Title: Candida albicans D-arabinono-1,4-lactone oxidase (ALO1)

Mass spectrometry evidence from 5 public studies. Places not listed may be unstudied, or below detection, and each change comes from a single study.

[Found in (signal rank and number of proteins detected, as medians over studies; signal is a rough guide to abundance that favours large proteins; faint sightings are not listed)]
cultured cells — #540 of 3600 (3 studies, 490 to 1200)
bone marrow-derived macrophages (Mus musculus with Candida albicans) — #1500 of 9300 (1 study)

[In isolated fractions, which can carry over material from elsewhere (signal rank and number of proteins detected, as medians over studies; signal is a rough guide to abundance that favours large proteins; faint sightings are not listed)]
cultured cells, mitochondria — #97 of 2000 (1 study)

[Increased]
Lee medium vs YNB minimal medium [Candida albicans SC5314 cells]: 2.6-fold (n=4)
Spider medium vs YNB minimal medium [Candida albicans SC5314 cells]: 1.9-fold (n=4)